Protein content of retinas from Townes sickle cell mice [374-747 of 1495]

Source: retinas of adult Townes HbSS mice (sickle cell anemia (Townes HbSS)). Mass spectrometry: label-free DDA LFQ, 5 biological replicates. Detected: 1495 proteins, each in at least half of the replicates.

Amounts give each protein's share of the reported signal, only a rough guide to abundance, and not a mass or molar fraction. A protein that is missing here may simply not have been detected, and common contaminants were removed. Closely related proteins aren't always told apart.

NADH dehydrogenase [ubiquinone] 1 alpha subcomplex subunit 2 (Ndufa2): 170 ppm
Gamma-soluble NSF attachment protein (Napg): 170 ppm
Dihydrolipoyl dehydrogenase, mitochondrial (Dld): 170 ppm
MICOS complex subunit Mic19 (Chchd3): 170 ppm
Mitochondrial glutamate carrier 1 (Slc25a22): 170 ppm
Succinate-semialdehyde dehydrogenase, mitochondrial (Aldh5a1): 170 ppm
AP-2 complex subunit beta (Ap2b1): 170 ppm
Neuroplastin (Nptn): 170 ppm
Stress-induced-phosphoprotein 1 (Stip1): 170 ppm
Dynein axonemal heavy chain 2 (Dnah2): 170 ppm
Microtubule-associated protein 6 (Map6): 170 ppm
Guanine nucleotide-binding protein G(I)/G(S)/G(T) subunit beta-2 (Gnb2): 170 ppm
Beta-soluble NSF attachment protein (Napb): 170 ppm
Grifin (Grifin): 170 ppm
Inosine triphosphate pyrophosphatase (Itpa): 160 ppm
Histone H1.0 (H1-0): 160 ppm
Large ribosomal subunit protein uL11 (Rpl12): 160 ppm
NADH dehydrogenase [ubiquinone] iron-sulfur protein 6, mitochondrial (Ndufs6): 160 ppm
U1 small nuclear ribonucleoprotein A (Snrpa): 160 ppm
Protein NipSnap homolog 2 (Nipsnap2): 160 ppm
Synaptogyrin-1 (Syngr1): 160 ppm
Peroxisomal multifunctional enzyme type 2 (Hsd17b4): 160 ppm, found in 4 of 5
D-3-phosphoglycerate dehydrogenase (Phgdh): 160 ppm
Hypoxanthine-guanine phosphoribosyltransferase (Hprt1): 160 ppm
Ras-related protein Rab-1A (Rab1a): 160 ppm
T-complex protein 1 subunit zeta (Cct6a): 160 ppm
Mitochondrial 2-oxoglutarate/malate carrier protein (Slc25a11): 150 ppm
Small ubiquitin-related modifier 2 (Sumo2/Sumo3): 150 ppm
Myc box-dependent-interacting protein 1 (Bin1): 150 ppm
Puromycin-sensitive aminopeptidase (Npepps): 150 ppm
Cytochrome b-c1 complex subunit 6, mitochondrial (Uqcrh): 150 ppm
Brain acid soluble protein 1 (Basp1): 150 ppm
3-hydroxyisobutyrate dehydrogenase, mitochondrial (Hibadh): 150 ppm
NADH dehydrogenase [ubiquinone] iron-sulfur protein 8, mitochondrial (Ndufs8): 150 ppm
Pyrroline-5-carboxylate reductase 3 (Pycr3): 150 ppm
Translationally-controlled tumor protein (Tpt1): 150 ppm
Ubiquitin carboxyl-terminal hydrolase 5 (Usp5): 150 ppm
26S proteasome regulatory subunit 6A (Psmc3): 150 ppm
Collagen alpha-1(XVIII) chain (Col18a1): 150 ppm
Matrin-3 (Matr3): 150 ppm
Alpha-soluble NSF attachment protein (Napa): 150 ppm
Elongation factor 1-delta (Eef1d): 140 ppm
Paralemmin-1 (Palm): 140 ppm
Ubiquitin thioesterase OTUB1 (Otub1): 140 ppm
Ras-related protein Rab-14 (Rab14): 140 ppm
Neuronal membrane glycoprotein M6-a (Gpm6a): 140 ppm
Cytosolic non-specific dipeptidase (Cndp2): 140 ppm
Guanine nucleotide-binding protein G(i) subunit alpha-2 (Gnai2): 140 ppm
Aldo-keto reductase family 1 member B1 (Akr1b1): 140 ppm
Neuronal membrane glycoprotein M6-b (Gpm6b): 140 ppm
Splicing factor 3B subunit 5 (Sf3b5): 140 ppm
Septin-7 (Septin7): 140 ppm
Aldehyde dehydrogenase, mitochondrial (Aldh2): 140 ppm
Ras-related protein Rab-6B (Rab6b): 140 ppm
Oligoribonuclease, mitochondrial (Rexo2): 140 ppm
Glutaminase kidney isoform, mitochondrial (Gls): 140 ppm
Vesicular glutamate transporter 1 (Slc17a7): 140 ppm
Glutamine amidotransferase-like class 1 domain-containing protein 3, mitochondrial (Gatd3): 140 ppm
T-complex protein 1 subunit epsilon (Cct5): 130 ppm
Prelamin-A/C (Lmna): 130 ppm
Paired amphipathic helix protein Sin3a (Sin3a): 130 ppm, found in 3 of 5
Hsc70-interacting protein (St13): 130 ppm
Peptidyl-prolyl cis-trans isomerase FKBP4 (Fkbp4): 130 ppm
RNA-binding protein 3 (Rbm3): 130 ppm
Succinate dehydrogenase [ubiquinone] flavoprotein subunit, mitochondrial (Sdha): 130 ppm
Cell adhesion molecule 1 (Cadm1): 130 ppm
Glycerol-3-phosphate phosphatase (Pgp): 130 ppm
Predicted gene 11100 (Gm11100): 130 ppm, found in 4 of 5
Vesicle-trafficking protein SEC22b (Sec22b): 130 ppm
Poly(rC)-binding protein 2 (Pcbp2): 130 ppm
CB1 cannabinoid receptor-interacting protein 1 (Cnrip1): 130 ppm
Tropomyosin alpha-1 chain (Tpm1): 130 ppm
GTPase KRas (Kras): 130 ppm
Serine/arginine repetitive matrix protein 2 (Srrm2): 130 ppm
Prostaglandin E synthase 3 (Ptges3): 130 ppm
Glyoxylate reductase/hydroxypyruvate reductase (Grhpr): 130 ppm
T-complex protein 1 subunit gamma (Cct3): 130 ppm
NADH dehydrogenase [ubiquinone] 1 alpha subcomplex subunit 13 (Ndufa13): 120 ppm
Microtubule-associated protein tau (Mapt): 120 ppm
Coactosin-like protein (Cotl1): 120 ppm
Large ribosomal subunit protein eL18 (Rpl18): 120 ppm
Dihydrolipoyllysine-residue acetyltransferase component of pyruvate dehydrogenase complex, mitochondrial (Dlat): 120 ppm
Profilin-1 (Pfn1): 120 ppm
Rho GDP-dissociation inhibitor 1 (Arhgdia): 120 ppm
Mitogen-activated protein kinase 1 (Mapk1): 120 ppm
Ras-related protein Rab-11A (Rab11a/Rab11b): 120 ppm
Excitatory amino acid transporter 2 (Slc1a2): 120 ppm
Ras-related protein Rap-1b (Rap1b): 120 ppm
26S proteasome regulatory subunit 6B (Psmc4): 120 ppm
NSFL1 cofactor p47 (Nsfl1c): 120 ppm
Cytochrome b-c1 complex subunit Rieske, mitochondrial (Uqcrfs1): 120 ppm
NHP2-like protein 1 (Snu13): 120 ppm
Tenascin-R (Tnr): 120 ppm
Na(+)/H(+) exchange regulatory cofactor NHE-RF1 (Nherf1): 120 ppm
Cell division control protein 42 homolog (Cdc42): 120 ppm
Non-selective voltage-gated ion channel VDAC3 (Vdac3): 120 ppm
NADH dehydrogenase [ubiquinone] 1 beta subcomplex subunit 6 (Ndufb6): 120 ppm
SUMO-conjugating enzyme UBC9 (Ube2i): 120 ppm
Retinol dehydrogenase 12 (Rdh12): 110 ppm
Cyclic nucleotide-gated channel alpha-1 (Cnga1): 110 ppm
RNA-binding protein 14 (Rbm14): 110 ppm
F-box only protein 2 (Fbxo2): 110 ppm
Proteasome subunit alpha type-3 (Psma3): 110 ppm
V-type proton ATPase subunit H (Atp6v1h): 110 ppm
Serine/arginine-rich splicing factor 2 (Srsf2): 110 ppm
Small ribosomal subunit protein eS8 (Rps8): 110 ppm
Argininosuccinate synthase (Ass1): 110 ppm
Serine/arginine-rich splicing factor 7 (Srsf7): 110 ppm
Oxysterol-binding protein-related protein 1 (Osbpl1a): 110 ppm
Synaptogyrin-3 (Syngr3): 110 ppm, found in 4 of 5
Protein lin-7 homolog C (Lin7c): 110 ppm, found in 3 of 5
Histone H3.3 (H3-3a/H3-5): 110 ppm, found in 3 of 5
LIM and SH3 domain protein 1 (Lasp1): 110 ppm
Tropomyosin alpha-4 chain (Tpm4): 110 ppm
Small ribosomal subunit protein eS19 (Rps19): 110 ppm
Retinol-binding protein 1 (Rbp1): 110 ppm, found in 4 of 5
Small nuclear ribonucleoprotein Sm D2 (Snrpd2): 110 ppm
Gephyrin (Gphn): 110 ppm
Large ribosomal subunit protein uL30 (Rpl7): 110 ppm
Plasma membrane calcium-transporting ATPase 2 (Atp2b2): 110 ppm
Cytosolic acyl coenzyme A thioester hydrolase (Acot7): 110 ppm
Ceruloplasmin (Cp): 110 ppm
Protein phosphatase 1A (Ppm1a): 110 ppm
Small ribosomal subunit protein uS5 (Rps2): 110 ppm
Protein phosphatase 1B (Ppm1b): 110 ppm, found in 4 of 5
Rap1 GTPase-GDP dissociation stimulator 1 (Rap1gds1): 110 ppm
Non-histone chromosomal protein HMG-14 (Hmgn1): 110 ppm, found in 4 of 5
Thioredoxin-like protein 1 (Txnl1): 100 ppm
Mth938 domain-containing protein (Aamdc): 100 ppm, found in 4 of 5
Calcium/calmodulin-dependent protein kinase type II subunit delta (Camk2d): 100 ppm
Sorting nexin-3 (Snx3): 100 ppm, found in 3 of 5
Alpha-aminoadipic semialdehyde dehydrogenase (Aldh7a1): 100 ppm
Apoptosis inhibitor 5 (Api5): 100 ppm
Glutathione S-transferase A4 (Gsta4): 100 ppm
Tubulin alpha-4A chain (Tuba4a): 100 ppm
SAP domain-containing ribonucleoprotein (Sarnp): 100 ppm, found in 4 of 5
Tubulin-specific chaperone A (Tbca): 100 ppm, found in 4 of 5
Cytochrome c oxidase subunit NDUFA4 (Ndufa4): 100 ppm
Hydroxyacylglutathione hydrolase, mitochondrial (Hagh): 100 ppm
NADH dehydrogenase [ubiquinone] 1 beta subcomplex subunit 4 (Ndufb4): 100 ppm
Ubiquitin-like FUBI-ribosomal protein eS30 fusion protein (Fau): 100 ppm
MYG1 exonuclease (Myg1): 100 ppm
SUMO-activating enzyme subunit 1 (Sae1): 100 ppm
Large ribosomal subunit protein uL5 (Rpl11): 100 ppm
Filensin (Bfsp1): 99 ppm
m7GpppX diphosphatase (Dcps): 99 ppm
C-terminal-binding protein 1 (Ctbp1): 99 ppm
Eukaryotic initiation factor 4A-I (Eif4a1): 99 ppm, found in 4 of 5
NADH dehydrogenase [ubiquinone] 1 alpha subcomplex subunit 7 (Ndufa7): 98 ppm
Splicing factor 3A subunit 3 (Sf3a3): 98 ppm
High mobility group protein HMG-I/HMG-Y (Hmga1): 97 ppm
LBH domain containing 1 (Lbhd1): 97 ppm
Heterogeneous nuclear ribonucleoprotein H2 (Hnrnph2): 96 ppm
ATP synthase F(1) complex subunit gamma, mitochondrial (Atp5f1c): 96 ppm
Actin, cytoplasmic 2 (Actg1): 96 ppm
Ran-specific GTPase-activating protein (Ranbp1): 95 ppm
Erlin-2 (Erlin2): 95 ppm
Large ribosomal subunit protein P2 (Rplp2): 95 ppm
Moesin (Msn): 93 ppm
Phosphoserine phosphatase (Psph): 93 ppm
Nucleoprotein TPR (Tpr): 93 ppm
Reticulon-3 (Rtn3): 93 ppm
Protein dpy-30 homolog (Dpy30): 93 ppm, found in 4 of 5
Protein SGT1 homolog (Sugt1): 92 ppm
Cytochrome b-c1 complex subunit 8 (Uqcrq): 92 ppm
UMP-CMP kinase (Cmpk1): 92 ppm
Heterogeneous nuclear ribonucleoprotein A0 (Hnrnpa0): 92 ppm, found in 3 of 5
Adenosine 5'-monophosphoramidase HINT2 (Hint2): 91 ppm
Transcriptional activator protein Pur-alpha (Pura): 91 ppm
Heterogeneous nuclear ribonucleoprotein Q (Hnrnpr): 90 ppm
Nucleosome assembly protein 1-like 4 (Nap1l4): 90 ppm
Protein NDRG1 (Ndrg1): 90 ppm
Large ribosomal subunit protein eL6 (Rpl6): 90 ppm
Adenylyl cyclase-associated protein 1 (Cap1): 90 ppm
Cytochrome c1, heme protein, mitochondrial (Cyc1): 90 ppm
Electron transfer flavoprotein subunit alpha, mitochondrial (Etfa): 89 ppm
Superoxide dismutase [Mn], mitochondrial (Sod2): 88 ppm
Cathepsin D (Ctsd): 88 ppm
GRIP and coiled-coil domain-containing protein 2 (Gcc2): 88 ppm
T-complex protein 1 subunit delta (Cct4): 88 ppm
Secretory carrier-associated membrane protein 1 (Scamp1): 87 ppm
Transcription intermediary factor 1-beta (Trim28): 87 ppm
Casein kinase II subunit beta (Csnk2b): 87 ppm
Lamina-associated polypeptide 2, isoforms alpha/zeta (Tmpo): 87 ppm
Copper homeostasis protein cutC homolog (Cutc): 87 ppm
Small ribosomal subunit protein eS1 (Rps3a): 87 ppm
Methyl-CpG-binding protein 2 (Mecp2): 86 ppm
Phosphoglucomutase-1 (Pgm1): 85 ppm
Adaptin ear-binding coat-associated protein 1 (Necap1): 85 ppm
Immunoglobulin superfamily member 8 (Igsf8): 85 ppm
Ras-related protein Rab-7a (Rab7a): 85 ppm
Chronophin (Pdxp): 85 ppm
Dynactin subunit 1 (Dctn1): 84 ppm
Fumarate hydratase, mitochondrial (Fh): 84 ppm
Carbonic anhydrase 14 (Ca14): 84 ppm
Small ribosomal subunit protein eS7 (Rps7): 84 ppm
Serine/threonine-protein phosphatase 2A catalytic subunit alpha isoform (Ppp2ca/Ppp2cb): 84 ppm
Large ribosomal subunit protein eL32 (Rpl32/Rpl32-ps): 84 ppm, found in 3 of 5
Protein lin-7 homolog A (Lin7a): 83 ppm, found in 4 of 5
Synaptojanin-1 (Synj1): 82 ppm
2-oxoglutarate dehydrogenase complex component E1 (Ogdh): 82 ppm
3-mercaptopyruvate sulfurtransferase (Mpst): 82 ppm
Septin-5 (Septin5): 82 ppm
Annexin A6 (Anxa6): 82 ppm
Monocarboxylate transporter 1 (Slc16a1): 81 ppm
Transformer-2 protein homolog alpha (Tra2a): 81 ppm
ATP synthase peripheral stalk subunit b, mitochondrial (Atp5pb): 80 ppm
Small ribosomal subunit protein uS17 (Rps11): 80 ppm, found in 4 of 5
Transgelin-3 (Tagln3): 80 ppm
GrpE protein homolog 1, mitochondrial (Grpel1): 79 ppm
Apoptotic chromatin condensation inducer in the nucleus (Acin1): 79 ppm
Electron transfer flavoprotein subunit beta (Etfb): 78 ppm
Aflatoxin B1 aldehyde reductase member 2 (Akr7a2): 78 ppm
Proteasome subunit alpha type-2 (Psma2): 77 ppm
Retinal guanylyl cyclase 1 (Gucy2e): 77 ppm
Platelet-activating factor acetylhydrolase IB subunit alpha2 (Pafah1b2): 76 ppm
Enoyl-CoA delta isomerase 1, mitochondrial (Eci1): 76 ppm
Sodium- and chloride-dependent GABA transporter 1 (Slc6a1): 76 ppm
Ankyrin-2 (Ank2): 76 ppm
F-actin-capping protein subunit beta (Capzb): 76 ppm
RNA-binding protein FUS (Fus): 75 ppm
Clathrin light chain B (Cltb): 74 ppm, found in 4 of 5
COP9 signalosome complex subunit 4 (Cops4): 74 ppm
Cell cycle and apoptosis regulator protein 2 (Ccar2): 74 ppm
NADH dehydrogenase [ubiquinone] 1 beta subcomplex subunit 8, mitochondrial (Ndufb8): 74 ppm
3-ketoacyl-CoA thiolase, mitochondrial (Acaa2): 74 ppm
KH domain-containing, RNA-binding, signal transduction-associated protein 1 (Khdrbs1): 74 ppm
Elongation factor 1-beta (Eef1b): 73 ppm
Mitochondrial Rho GTPase 1 (Rhot1): 73 ppm
Excitatory amino acid transporter 1 (Slc1a3): 73 ppm
Alanine--tRNA ligase, cytoplasmic (Aars1): 73 ppm
Prefoldin subunit 1 (Pfdn1): 72 ppm, found in 3 of 5
Recoverin (Rcvrn): 72 ppm
Oxygen-regulated protein 1 (Rp1): 72 ppm
Band 4.1-like protein 3 (Epb41l3): 72 ppm, found in 4 of 5
Cytosolic 10-formyltetrahydrofolate dehydrogenase (Aldh1l1): 72 ppm
Annexin A2 (Anxa2): 72 ppm
Probable ATP-dependent RNA helicase DDX17 (Ddx17): 72 ppm
Transmembrane emp24 domain-containing protein 10 (Tmed10): 72 ppm, found in 4 of 5
RNA-splicing ligase RtcB homolog (Rtcb): 72 ppm
Neurotrimin (Ntm): 71 ppm
3-hydroxyisobutyryl-CoA hydrolase, mitochondrial (Hibch): 71 ppm
Nidogen-1 (Nid1): 71 ppm
NADH dehydrogenase [ubiquinone] 1 alpha subcomplex subunit 10, mitochondrial (Ndufa10): 71 ppm
Polyadenylate-binding protein 1 (Pabpc1): 71 ppm
Succinate dehydrogenase [ubiquinone] iron-sulfur subunit, mitochondrial (Sdhb): 70 ppm, found in 4 of 5
5-oxoprolinase (Oplah): 70 ppm
Large ribosomal subunit protein uL24 (Rpl26): 70 ppm
NADH dehydrogenase [ubiquinone] 1 subunit C2 (Ndufc2): 70 ppm
Synaptic vesicle glycoprotein 2B (Sv2b): 70 ppm
Ubiquilin-1 (Ubqln1): 70 ppm
Retinal-specific phospholipid-transporting ATPase ABCA4 (Abca4): 70 ppm
Delta-aminolevulinic acid dehydratase (Alad): 69 ppm
Sideroflexin-5 (Sfxn5): 69 ppm, found in 4 of 5
Low molecular weight phosphotyrosine protein phosphatase (Acp1): 69 ppm
Serine/arginine-rich splicing factor 10 (Srsf10): 69 ppm
Hsp90 co-chaperone Cdc37 (Cdc37): 69 ppm
Calcium/calmodulin-dependent protein kinase type II subunit beta (Camk2b): 68 ppm
Large ribosomal subunit protein uL2 (Rpl8): 68 ppm
Ras-related protein Ral-A (Rala/Ralb): 68 ppm
NADH dehydrogenase [ubiquinone] 1 alpha subcomplex subunit 8 (Ndufa8): 68 ppm
Small ribosomal subunit protein eS4 (Rps4x): 68 ppm
DNA damage-binding protein 1 (Ddb1): 68 ppm
Leucine-rich repeat and calponin homology domain-containing protein 4 (Lrch4): 68 ppm, found in 3 of 5
Protein disulfide-isomerase A6 (Pdia6): 67 ppm
V-type proton ATPase subunit C 1 (Atp6v1c1): 67 ppm
Ras GTPase-activating protein-binding protein 2 (G3bp2): 67 ppm, found in 4 of 5
Plasma membrane calcium-transporting ATPase 4 (Atp2b4): 66 ppm, found in 4 of 5
Farnesyl pyrophosphate synthase (Fdps): 66 ppm
Large ribosomal subunit protein uL16 (Rpl10/Rpl10l): 66 ppm
Cytochrome c oxidase subunit 5B, mitochondrial (Cox5b): 65 ppm
NADH dehydrogenase [ubiquinone] 1 beta subcomplex subunit 11, mitochondrial (Ndufb11): 65 ppm
Fascin (Fscn1): 65 ppm
Myristoylated alanine-rich C-kinase substrate (Marcks): 65 ppm
Nascent polypeptide-associated complex subunit alpha (Naca): 64 ppm
Spliceosome-associated protein CWC15 homolog (Cwc15): 64 ppm, found in 4 of 5
Large ribosomal subunit protein eL13 (Rpl13): 64 ppm
Eukaryotic translation initiation factor 2 subunit 1 (Eif2s1): 64 ppm
Heterogeneous nuclear ribonucleoprotein A/B (Hnrnpab): 64 ppm
Hepatoma-derived growth factor-related protein 2 (Hdgfl2): 64 ppm, found in 3 of 5
Calcium-dependent secretion activator 1 (Cadps): 64 ppm
Histone H2B type 1-F/J/L (H2bc7/H2bc1): 64 ppm, found in 4 of 5
Toll-interacting protein (Tollip): 64 ppm
Protein FAM136A (Fam136a): 63 ppm, found in 4 of 5
Large ribosomal subunit protein eL31 (Rpl31): 63 ppm
Unconventional myosin-Va (Myo5a): 63 ppm
NADH dehydrogenase [ubiquinone] iron-sulfur protein 5 (Ndufs5): 63 ppm
Putative RNA-binding protein Luc7-like 2 (Luc7l2): 62 ppm
Prefoldin subunit 2 (Pfdn2): 61 ppm
Heterochromatin protein 1-binding protein 3 (Hp1bp3): 61 ppm
Transcription elongation factor A protein 1 (Tcea1): 61 ppm
Mitochondrial import inner membrane translocase subunit Tim9 (Timm9): 61 ppm, found in 3 of 5
Guanine nucleotide-binding protein G(I)/G(S)/G(O) subunit gamma-2 (Gng2): 61 ppm, found in 3 of 5
NADH dehydrogenase [ubiquinone] iron-sulfur protein 3, mitochondrial (Ndufs3): 61 ppm
Guanine nucleotide-binding protein G(z) subunit alpha (Gnaz): 60 ppm
Histone deacetylase 2 (Hdac2/Hdac1): 59 ppm
Proteasome subunit alpha type-7 (Psma7/Psma8): 59 ppm
Dual specificity protein phosphatase 3 (Dusp3): 59 ppm
Neuronal growth regulator 1 (Negr1): 59 ppm, found in 4 of 5
Protein SON (Son): 59 ppm, found in 4 of 5
Limbic system-associated membrane protein (Lsamp): 58 ppm
Heterogeneous nuclear ribonucleoprotein H3 (Hnrnph3): 58 ppm
Vacuolar protein sorting-associated protein 35 (Vps35): 58 ppm
Small ribosomal subunit protein eS27-like (Rps27l/Rps27): 58 ppm
Mitochondrial carrier homolog 2 (Mtch2): 58 ppm, found in 4 of 5
Far upstream element-binding protein 1 (Fubp1): 58 ppm
Proteasome subunit alpha type-1 (Psma1): 57 ppm
Dynamin-3 (Dnm3): 57 ppm
Chromatin target of PRMT1 protein (Chtop): 57 ppm
Mitochondrial import inner membrane translocase subunit Tim8 B (Timm8b): 57 ppm
Small ribosomal subunit protein eS26 (Rps26): 57 ppm, found in 4 of 5
Eukaryotic translation initiation factor 3 subunit K (Eif3k): 57 ppm
Craniofacial development protein 1 (Cfdp1): 56 ppm
SH3 domain-binding glutamic acid-rich-like protein 3 (Sh3bgrl3): 56 ppm
MICOS complex subunit Mic25 (Chchd6): 56 ppm, found in 4 of 5
V-type proton ATPase subunit G 1 (Atp6v1g1): 56 ppm
Putative protein-lysine deacylase ABHD14B (Abhd14b): 56 ppm
Cyclin-dependent kinase 5 (Cdk5): 55 ppm
26S proteasome regulatory subunit 4 (Psmc1): 55 ppm
DNA repair nuclease/redox regulator APEX1 (Apex1): 55 ppm, found in 4 of 5
Oxidation resistance protein 1 (Oxr1): 55 ppm
Protein ERGIC-53 (Lman1): 55 ppm
Programmed cell death protein 5 (Pdcd5): 55 ppm, found in 3 of 5
EF-hand domain-containing protein D2 (Efhd2): 55 ppm, found in 4 of 5
V-type proton ATPase subunit D (Atp6v1d): 54 ppm, found in 4 of 5
Neurofilament light polypeptide (Nefl): 54 ppm
Synapsin-2 (Syn2): 54 ppm
Actin-related protein 3 (Actr3): 54 ppm
6-phosphogluconate dehydrogenase, decarboxylating (Pgd): 53 ppm
26S proteasome non-ATPase regulatory subunit 9 (Psmd9): 53 ppm
Heterogeneous nuclear ribonucleoprotein H (Hnrnph1): 53 ppm, found in 4 of 5
Aquaporin-4 (Aqp4): 53 ppm, found in 4 of 5
Ubiquitin-like-conjugating enzyme ATG3 (Atg3): 53 ppm, found in 4 of 5
Mitochondrial import inner membrane translocase subunit Tim8 A (Timm8a1): 52 ppm
14 kDa phosphohistidine phosphatase (Phpt1): 52 ppm
Alpha-endosulfine (Ensa/Arpp19): 52 ppm, found in 4 of 5
Nectin-1 (Nectin1): 52 ppm
Sodium/potassium-transporting ATPase subunit alpha-2 (Atp1a2): 52 ppm
Alpha-actinin-4 (Actn4): 52 ppm
Beta-adducin (Add2): 51 ppm
Ras-related protein Rab-10 (Rab10): 51 ppm
Serine/threonine-protein phosphatase PP1-gamma catalytic subunit (Ppp1cc): 51 ppm
Cdc42 effector protein 4 (Cdc42ep4): 51 ppm
Drebrin-like protein (Dbnl): 51 ppm
Splicing factor 3B subunit 2 (Sf3b2): 51 ppm
Regulator of G-protein signaling 9 (Rgs9): 51 ppm
Small ribosomal subunit protein eS6 (Rps6): 51 ppm
Protein disulfide-isomerase (P4hb): 50 ppm
Flavin reductase (NADPH) (Blvrb): 49 ppm, found in 3 of 5
Galectin-1 (Lgals1): 49 ppm
Sperm-associated antigen 7 (Spag7): 49 ppm
Ran-binding protein 3 (Ranbp3): 49 ppm
Ras-related protein Rab-3C (Rab3c): 49 ppm
Small ribosomal subunit protein uS14 (Rps29): 49 ppm, found in 3 of 5
Succinyl-CoA:3-ketoacid coenzyme A transferase 1, mitochondrial (Oxct1): 49 ppm
RuvB-like 1 (Ruvbl1): 48 ppm
Guanine nucleotide-binding protein G(I)/G(S)/G(O) subunit gamma-7 (Gng7): 48 ppm, found in 3 of 5
Cytochrome c oxidase assembly factor 6 homolog (Coa6): 48 ppm, found in 4 of 5
Small acidic protein (Smap): 48 ppm, found in 4 of 5
Tumor protein D52 (Tpd52): 48 ppm
GMP synthase [glutamine-hydrolyzing] (Gmps): 47 ppm
ATP synthase F(0) complex subunit g, mitochondrial (Atp5mg): 47 ppm, found in 4 of 5
Endoplasmic reticulum resident protein 29 (Erp29): 47 ppm
Transcription factor BTF3 homolog 4 (Btf3l4): 47 ppm, found in 4 of 5
Phenylalanine--tRNA ligase beta subunit (Farsb): 47 ppm
Protein phosphatase methylesterase 1 (Ppme1): 47 ppm
Leukotriene A-4 hydrolase (Lta4h): 47 ppm
CD2 antigen cytoplasmic tail-binding protein 2 (Cd2bp2): 47 ppm, found in 4 of 5
Splicing factor 1 (Sf1): 47 ppm, found in 4 of 5
Mitotic checkpoint protein BUB3 (Bub3): 47 ppm
NAD(P)H-hydrate epimerase (Naxe): 46 ppm
Interleukin enhancer-binding factor 3 (Ilf3): 46 ppm
Peptidyl-prolyl cis-trans isomerase FKBP8 (Fkbp8): 46 ppm
V-type proton ATPase subunit G 2 (Atp6v1g2): 45 ppm, found in 4 of 5